# Lon protease (lon) in Helicobacter pylori [Q9ZJL3]

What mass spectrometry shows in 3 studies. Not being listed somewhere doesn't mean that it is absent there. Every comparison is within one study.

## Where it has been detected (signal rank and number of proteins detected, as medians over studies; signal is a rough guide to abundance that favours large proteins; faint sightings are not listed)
cultured cells  rank 270 of 1100 (3 studies, 130 to 430)

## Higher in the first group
trypsin shaving vs no trypsin, 10 min, unfixed cells — shaving supernatant of live Helicobacter pylori strain J99 cells — 5.1-fold (n=4)
trypsin shaving vs no trypsin, 20 min, unfixed cells — shaving supernatant of live Helicobacter pylori strain J99 cells — 5.6-fold (n=4)
trypsin shaving vs no trypsin, 30 min, unfixed cells — shaving supernatant of live Helicobacter pylori strain J99 cells — 6.1-fold (n=4)
trypsin shaving vs no trypsin, 10 min, PFA-fixed cells — shaving supernatant of live Helicobacter pylori strain J99 cells — 3.9-fold (n=4)
trypsin shaving vs no trypsin, 30 min, PFA-fixed cells — shaving supernatant of live Helicobacter pylori strain J99 cells — 3.8-fold (n=4)